== Polr2A DNA-directed RNA polymerase II subunit RPB1 in Drosophila melanogaster [P04052] ==

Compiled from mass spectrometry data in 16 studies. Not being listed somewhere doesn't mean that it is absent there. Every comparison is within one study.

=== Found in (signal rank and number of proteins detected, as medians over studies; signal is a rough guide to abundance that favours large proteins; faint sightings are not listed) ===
preblastoderm embryo extract  #590 of 2500 (1 study)
S2R+ cells  #940 of 4200 (1 study)
male accessory gland  #650 of 1600 (1 study)
prepupa  #1900 of 6900 (1 study)
head  #2200 of 5800 (2 studies, 1600 to 2700)
midgut  #1700 of 2400 (1 study)
larva  #2500 of 5100 (2 studies, 2000 to 3000)
testis  #3600 of 5700 (1 study)

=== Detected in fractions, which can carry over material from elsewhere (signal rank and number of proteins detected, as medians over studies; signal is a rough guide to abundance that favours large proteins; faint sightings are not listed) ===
embryo, nuclear matrix  #110 of 1300 (1 study)
Kc167 cells, nucleus  #190 of 3600 (1 study)
ovarian somatic cells, chromatin  #160 of 690 (1 study)
embryo, nucleus  #460 of 3600 (1 study)
L2-4 cells, chromatin  #560 of 3400 (1 study)
S2 cells, lipid droplets  #670 of 4100 (1 study)

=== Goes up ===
indirect flight muscles of adult Drosophila melanogaster; salm knockdown vs wild type: 2.4-fold (n=2)